## Protein content of human bone marrow mesenchymal stem cells grown on porous Ti-6Al-4V scaffolds (1 to 247 of 1733)

Human bone marrow mesenchymal stem cells were seeded onto porous titanium alloy (Ti-6Al-4V) scaffolds made by electron beam melting and left to attach for 24 hours. The scaffold surface was not modified. Adherent cells were then scraped off and lysed for label-free proteomics. These cells are the progenitors that colonise orthopaedic implant surfaces during early bone healing.

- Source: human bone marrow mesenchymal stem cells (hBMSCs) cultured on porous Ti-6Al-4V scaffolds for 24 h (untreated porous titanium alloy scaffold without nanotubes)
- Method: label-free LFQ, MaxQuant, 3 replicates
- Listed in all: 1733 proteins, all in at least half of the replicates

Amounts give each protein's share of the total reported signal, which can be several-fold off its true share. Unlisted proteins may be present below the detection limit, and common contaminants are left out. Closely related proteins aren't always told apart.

gene	protein	share (%)	seen_in
ACTB/ACTG1	Actin, cytoplasmic 1	4.6	3/3
GAPDH	Glyceraldehyde-3-phosphate dehydrogenase	1.8	3/3
PFN1	Profilin-1	1.7	3/3
MYL6	Myosin light polypeptide 6	1.6	3/3
ANXA5	Annexin A5	1.5	3/3
VIM	Vimentin	1.5	3/3
PPIA	Peptidyl-prolyl cis-trans isomerase A	1.4	3/3
HSPB1	Heat shock protein beta-1	0.99	3/3
NME2/NME2P1	Nucleoside diphosphate kinase B	0.98	3/3
TUBB	Tubulin beta chain	0.95	3/3
YWHAZ	14-3-3 protein zeta/delta	0.92	3/3
EEF1A1/EEF1A1P5/EEF1A2	Elongation factor 1-alpha 1	0.91	3/3
TAGLN	Transgelin	0.83	3/3
TAGLN2	Transgelin-2	0.81	3/3
TUBA1C	Tubulin alpha-1C chain	0.73	3/3
ANXA2/ANXA2P2	Annexin A2	0.73	3/3
PKM	Pyruvate kinase PKM	0.71	3/3
TPI1	Triosephosphate isomerase	0.71	3/3
P4HB	Protein disulfide-isomerase	0.7	3/3
PGAM1/PGAM4	Phosphoglycerate mutase 1	0.69	3/3
CLIC1	Chloride intracellular channel protein 1	0.69	3/3
UCHL1	Ubiquitin carboxyl-terminal hydrolase isozyme L1	0.65	3/3
GSTP1	Glutathione S-transferase P	0.64	3/3
TUBB4B	Tubulin beta-4B chain	0.64	3/3
PRDX6	Peroxiredoxin-6	0.59	3/3
CNN3	Calponin-3	0.59	3/3
TXN	Thioredoxin	0.59	3/3
CFL1	Cofilin-1	0.58	3/3
LGALS1	Galectin-1	0.54	3/3
ALDOA	Fructose-bisphosphate aldolase A	0.54	3/3
PPIB	Peptidyl-prolyl cis-trans isomerase B	0.51	3/3
PRDX1	Peroxiredoxin-1	0.51	3/3
ENO1	Alpha-enolase	0.5	3/3
THBS1	Thrombospondin-1	0.45	3/3
HSPA8	Heat shock cognate 71 kDa protein	0.44	3/3
CLIC4	Chloride intracellular channel protein 4	0.43	3/3
ANXA1	Annexin A1	0.42	3/3
YWHAB	14-3-3 protein beta/alpha	0.41	3/3
RPL23A	Large ribosomal subunit protein uL23	0.41	3/3
ANXA6	Annexin A6	0.41	3/3
ARHGDIA	Rho GDP-dissociation inhibitor 1	0.41	3/3
TPM4	Tropomyosin alpha-4 chain	0.41	3/3
PGK1	Phosphoglycerate kinase 1	0.4	3/3
RPL12	Large ribosomal subunit protein uL11	0.39	3/3
ARPC4	Actin-related protein 2/3 complex subunit 4	0.39	3/3
RPS2	Small ribosomal subunit protein uS5	0.34	3/3
LDHA	L-lactate dehydrogenase A chain	0.34	3/3
ATP5F1B	ATP synthase F(1) complex subunit beta, mitochondrial	0.33	3/3
CAPNS1	Calpain small subunit 1	0.32	3/3
RPL7A	Large ribosomal subunit protein eL8	0.31	3/3
RPL8	Large ribosomal subunit protein uL2	0.31	3/3
GNPDA1	Glucosamine-6-phosphate deaminase 1	0.31	3/3
RPL7	Large ribosomal subunit protein uL30	0.3	3/3
RPL28	Large ribosomal subunit protein eL28	0.29	3/3
PDIA6	Protein disulfide-isomerase A6	0.29	3/3
CSRP1	Cysteine and glycine-rich protein 1	0.29	3/3
IGFBP7	Insulin-like growth factor-binding protein 7	0.29	3/3
CAP1	Adenylyl cyclase-associated protein 1	0.29	3/3
RPS20	Small ribosomal subunit protein uS10	0.29	3/3
EIF4H	Eukaryotic translation initiation factor 4H	0.28	3/3
RPL26	Large ribosomal subunit protein uL24	0.28	3/3
RPS4X	Small ribosomal subunit protein eS4, X isoform	0.27	3/3
YWHAG	14-3-3 protein gamma	0.27	3/3
RPL27A	Large ribosomal subunit protein uL15	0.27	3/3
RPS3A	Small ribosomal subunit protein eS1	0.27	3/3
RPS17	Small ribosomal subunit protein eS17	0.27	3/3
RPL24	Large ribosomal subunit protein eL24	0.27	3/3
SERPINH1	Serpin H1	0.27	3/3
RPS3	Small ribosomal subunit protein uS3	0.26	3/3
PDIA3	Protein disulfide-isomerase A3	0.26	3/3
MYL12B/MYL12A	Myosin regulatory light chain 12B	0.26	3/3
RPS7	Small ribosomal subunit protein eS7	0.26	3/3
SH3BGRL3	SH3 domain-binding glutamic acid-rich-like protein 3	0.25	3/3
RPS19	Small ribosomal subunit protein eS19	0.25	3/3
S100A6	Protein S100-A6	0.25	3/3
RPS8	Small ribosomal subunit protein eS8	0.25	3/3
XRCC6	X-ray repair cross-complementing protein 6	0.24	3/3
SRP14	Signal recognition particle 14 kDa protein	0.24	3/3
RPL31	Large ribosomal subunit protein eL31	0.23	3/3
CALR	Calreticulin	0.23	3/3
RPS11	Small ribosomal subunit protein uS17	0.23	3/3
RPS23	Small ribosomal subunit protein uS12	0.22	3/3
RPS18	Small ribosomal subunit protein uS13	0.22	3/3
PRDX5	Peroxiredoxin-5, mitochondrial	0.22	3/3
RPL6	Large ribosomal subunit protein eL6	0.22	3/3
RPS14	Small ribosomal subunit protein uS11	0.22	3/3
RPS13	Small ribosomal subunit protein uS15	0.22	3/3
RPL10A	Large ribosomal subunit protein uL1	0.22	3/3
LMNA	Prelamin-A/C	0.22	3/3
RPS15	Small ribosomal subunit protein uS19	0.22	3/3
YWHAE	14-3-3 protein epsilon	0.22	3/3
RPSA	Small ribosomal subunit protein uS2	0.21	3/3
RPS16	Small ribosomal subunit protein uS9	0.21	3/3
RPL29	Large ribosomal subunit protein eL29	0.21	2/3
TTN	Titin	0.21	2/3
ATP5F1A	ATP synthase F(1) complex subunit alpha, mitochondrial	0.21	3/3
FLNA	Filamin-A	0.21	3/3
RPL11	Large ribosomal subunit protein uL5	0.2	3/3
PRDX2	Peroxiredoxin-2	0.2	3/3
PRDX4	Peroxiredoxin-4	0.2	3/3
RPS25	Small ribosomal subunit protein eS25	0.2	3/3
RPS10	Small ribosomal subunit protein eS10	0.2	3/3
ARPC3	Actin-related protein 2/3 complex subunit 3	0.19	3/3
RPL27	Large ribosomal subunit protein eL27	0.19	3/3
MIF	Macrophage migration inhibitory factor	0.19	3/3
CKAP4	Cytoskeleton-associated protein 4	0.19	3/3
S100A11	Protein S100-A11	0.19	3/3
RPL13	Large ribosomal subunit protein eL13	0.19	3/3
RPLP0	Large ribosomal subunit protein uL10	0.19	3/3
PHB2	Prohibitin-2	0.18	3/3
MAPRE1	Microtubule-associated protein RP/EB family member 1	0.18	3/3
RPL19	Large ribosomal subunit protein eL19	0.18	3/3
PSMA1	Proteasome subunit alpha type-1	0.18	3/3
XRCC5	X-ray repair cross-complementing protein 5	0.18	3/3
MYH9	Myosin-9	0.18	3/3
FSCN1	Fascin	0.18	3/3
CDC42	Cell division control protein 42 homolog	0.18	3/3
SSR4	Translocon-associated protein subunit delta	0.18	3/3
RPL34	Large ribosomal subunit protein eL34	0.18	3/3
LASP1	LIM and SH3 domain protein 1	0.17	3/3
EIF4A1	Eukaryotic initiation factor 4A-I	0.17	3/3
MDH2	Malate dehydrogenase, mitochondrial	0.17	3/3
PLIN3	Perilipin-3	0.17	3/3
VAT1	Synaptic vesicle membrane protein VAT-1 homolog	0.17	3/3
HSPA5	Endoplasmic reticulum chaperone BiP	0.17	3/3
MSN	Moesin	0.17	3/3
ARF4	ADP-ribosylation factor 4	0.16	3/3
HSPD1	60 kDa heat shock protein, mitochondrial	0.16	3/3
RAN	GTP-binding nuclear protein Ran	0.16	3/3
S100A16	Protein S100-A16	0.16	3/3
CAPZB	F-actin-capping protein subunit beta	0.16	3/3
TPM3	Tropomyosin alpha-3 chain	0.16	3/3
RPS6	Small ribosomal subunit protein eS6	0.16	3/3
NUDT21	Cleavage and polyadenylation specificity factor subunit 5	0.16	3/3
GSTO1	Glutathione S-transferase omega-1	0.16	3/3
RPL22	Large ribosomal subunit protein eL22	0.15	3/3
YWHAQ	14-3-3 protein theta	0.15	3/3
RPL35	Large ribosomal subunit protein uL29	0.15	3/3
ERP29	Endoplasmic reticulum resident protein 29	0.15	3/3
PLS3	Plastin-3	0.15	3/3
EEF1D	Elongation factor 1-delta	0.15	3/3
CUTA	Protein CutA	0.15	3/3
LDHB	L-lactate dehydrogenase B chain	0.15	3/3
RSU1	Ras suppressor protein 1	0.14	3/3
UBE2N	Ubiquitin-conjugating enzyme E2 N	0.14	3/3
CSTB	Cystatin-B	0.14	3/3
FTL	Ferritin light chain	0.14	3/3
ACTN4	Alpha-actinin-4	0.14	3/3
PHB1	Prohibitin 1	0.14	3/3
RPS9	Small ribosomal subunit protein uS4	0.14	3/3
HMGB1	High mobility group protein B1	0.13	3/3
UBB	Polyubiquitin-B	0.13	3/3
BCAP31	B-cell receptor-associated protein 31	0.13	3/3
RAB7A	Ras-related protein Rab-7a	0.13	3/3
TUBB6	Tubulin beta-6 chain	0.13	3/3
ZYX	Zyxin	0.13	3/3
VDAC2	Non-selective voltage-gated ion channel VDAC2	0.13	3/3
CNN2	Calponin-2	0.13	3/3
CCT3	T-complex protein 1 subunit gamma	0.13	3/3
NNMT	Nicotinamide N-methyltransferase	0.13	3/3
PGLS	6-phosphogluconolactonase	0.13	3/3
CBR1	Carbonyl reductase [NADPH] 1	0.13	3/3
HSPA9	Stress-70 protein, mitochondrial	0.13	3/3
VDAC1	Non-selective voltage-gated ion channel VDAC1	0.13	3/3
ARPC5	Actin-related protein 2/3 complex subunit 5	0.13	3/3
RPS5	Small ribosomal subunit protein uS7	0.13	3/3
ARF3/ARF1	ADP-ribosylation factor 3	0.13	3/3
IDH1	Isocitrate dehydrogenase [NADP] cytoplasmic	0.12	3/3
KRT19	Keratin, type I cytoskeletal 19	0.12	3/3
COTL1	Coactosin-like protein	0.12	3/3
GPI	Glucose-6-phosphate isomerase	0.12	3/3
RPL18	Large ribosomal subunit protein eL18	0.12	3/3
SEPTIN2	Septin-2	0.12	3/3
TBCA	Tubulin-specific chaperone A	0.12	3/3
RACK1	Small ribosomal subunit protein RACK1	0.11	3/3
HLA-A	HLA class I histocompatibility antigen, A alpha chain	0.11	3/3
HINT1	Adenosine 5'-monophosphoramidase HINT1	0.11	3/3
TKT	Transketolase	0.11	3/3
RPS26	Small ribosomal subunit protein eS26	0.11	3/3
CALD1	Caldesmon	0.11	3/3
RPL32	Large ribosomal subunit protein eL32	0.11	3/3
TPD52L2	Tumor protein D54	0.11	3/3
SEC22B	Vesicle-trafficking protein SEC22b	0.11	3/3
ANXA4	Annexin A4	0.11	3/3
SOD2	Superoxide dismutase [Mn], mitochondrial	0.11	3/3
RPS15A	Small ribosomal subunit protein uS8	0.11	3/3
RPS24	Small ribosomal subunit protein eS24	0.11	3/3
HSP90AB1	Heat shock protein HSP 90-beta	0.11	3/3
SERBP1	SERPINE1 mRNA-binding protein 1	0.11	3/3
COX4I1	Cytochrome c oxidase subunit 4 isoform 1, mitochondrial	0.11	3/3
HLA-B	HLA class I histocompatibility antigen, B alpha chain	0.11	3/3
RNH1	Ribonuclease inhibitor	0.11	3/3
DPYSL3	Dihydropyrimidinase-related protein 3	0.11	3/3
RAB5C	Ras-related protein Rab-5C	0.11	3/3
MMP14	Matrix metalloproteinase-14	0.1	3/3
S100A4	Protein S100-A4	0.1	3/3
CSRP2	Cysteine and glycine-rich protein 2	0.1	3/3
KRT18	Keratin, type I cytoskeletal 18	0.1	3/3
UBE2L3	Ubiquitin-conjugating enzyme E2 L3	0.1	3/3
UBE2R2	Ubiquitin-conjugating enzyme E2 R2	0.1	3/3
TUBB2A/TUBB2B	Tubulin beta-2A chain	0.099	3/3
SRPRB	Signal recognition particle receptor subunit beta	0.099	3/3
GSPT1	Eukaryotic peptide chain release factor GTP-binding subunit ERF3A	0.099	2/3
CS	Citrate synthase, mitochondrial	0.099	3/3
REXO2	Oligoribonuclease, mitochondrial	0.099	3/3
EIF6	Eukaryotic translation initiation factor 6	0.098	3/3
YWHAH	14-3-3 protein eta	0.098	3/3
PYCR1	Pyrroline-5-carboxylate reductase 1, mitochondrial	0.097	3/3
CYB5R3	NADH-cytochrome b5 reductase 3	0.097	3/3
G6PD	Glucose-6-phosphate 1-dehydrogenase	0.096	3/3
UGDH	UDP-glucose 6-dehydrogenase	0.096	3/3
TPM1	Tropomyosin alpha-1 chain	0.095	3/3
ATP5F1C	ATP synthase F(1) complex subunit gamma, mitochondrial	0.095	3/3
RPL4	Large ribosomal subunit protein uL4	0.095	3/3
TXNDC5	Thioredoxin domain-containing protein 5	0.094	3/3
RPL14	Large ribosomal subunit protein eL14	0.093	3/3
MFGE8	Lactadherin	0.093	3/3
PSMA2	Proteasome subunit alpha type-2	0.093	3/3
RPS12	Small ribosomal subunit protein eS12	0.093	3/3
THY1	Thy-1 membrane glycoprotein	0.093	3/3
TUBB3	Tubulin beta-3 chain	0.093	3/3
FKBP3	Peptidyl-prolyl cis-trans isomerase FKBP3	0.092	3/3
TMEM109	Voltage-gated monoatomic cation channel TMEM109	0.092	3/3
RAP1B/RAP1A/RAP1BL	Ras-related protein Rap-1b	0.092	3/3
MYDGF	Myeloid-derived growth factor	0.091	3/3
PAFAH1B2	Platelet-activating factor acetylhydrolase IB subunit alpha2	0.091	3/3
MT-CO2	Cytochrome c oxidase subunit 2	0.091	3/3
ITGB1	Integrin beta-1	0.091	3/3
HSP90B1	Endoplasmin	0.089	3/3
SEC61B	Protein transport protein Sec61 subunit beta	0.088	3/3
SOD1	Superoxide dismutase [Cu-Zn]	0.088	3/3
HLA-C	HLA class I histocompatibility antigen, C alpha chain	0.088	3/3
SRM	Spermidine synthase	0.087	3/3
TMED10	Transmembrane emp24 domain-containing protein 10	0.086	3/3
TMEM59	Transmembrane protein 59	0.086	3/3
CCDC47	PAT complex subunit CCDC47	0.086	3/3
SPARC	SPARC	0.086	3/3
ACTR2	Actin-related protein 2	0.085	3/3
PRDX3	Thioredoxin-dependent peroxide reductase, mitochondrial	0.085	3/3
PSMA4	Proteasome subunit alpha type-4	0.085	3/3
EIF5A/EIF5A2/EIF5AL1	Eukaryotic translation initiation factor 5A-1	0.085	3/3
TALDO1	Transaldolase	0.084	3/3
ACTN1	Alpha-actinin-1	0.084	3/3
HNRNPA1/HNRNPA1L2	Heterogeneous nuclear ribonucleoprotein A1	0.084	3/3
LGALS3	Galectin-3	0.083	3/3
RPL36AL	Ribosomal protein eL42-like	0.083	3/3
TLN1	Talin-1	0.083	3/3

Cytoskeletal proteins such as actin, profilin-1, vimentin and tubulins lead the list, together with glycolytic enzymes like GAPDH, triosephosphate isomerase and pyruvate kinase, as expected for cultured cells. Transgelin, calponin-3 and thrombospondin-1 rank highly, which fits a contractile, matrix-producing mesenchymal phenotype. Cells were grown in medium containing fetal bovine serum, and they were recovered by scraping.